## Proteasome inhibition with bortezomib in resting human memory T cells

Memory T cells from human blood were cultured unstimulated for 24 hours, with or without the proteasome inhibitor PS-341 (bortezomib). Blocking the proteasome lets rapidly degraded proteins accumulate and sets off stress responses.

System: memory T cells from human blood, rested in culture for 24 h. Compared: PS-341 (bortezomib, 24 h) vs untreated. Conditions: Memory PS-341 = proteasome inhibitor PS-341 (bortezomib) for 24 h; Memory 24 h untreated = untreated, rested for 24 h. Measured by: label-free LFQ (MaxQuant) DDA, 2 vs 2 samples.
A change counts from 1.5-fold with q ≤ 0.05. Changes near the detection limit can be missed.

Of 4763 proteins tested, 3 were higher and none lower in “Memory PS-341” than in “Memory 24 h untreated”.

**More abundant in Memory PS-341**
symbol,description,fold change
TXNIP,Thioredoxin-interacting protein,22x
SQSTM1,Sequestosome-1,4.2x
HSPA1B/HSPA1A,Heat shock 70 kDa protein 1B,3.6x

TXNIP, sequestosome-1 (p62) and HSP70 (HSPA1A/B) rise, matching the stress and heat shock response expected when proteasome activity is blocked. p62 links ubiquitinated cargo to autophagy and is induced when proteasomal capacity is exceeded. With few donors, only the strongest changes stand out.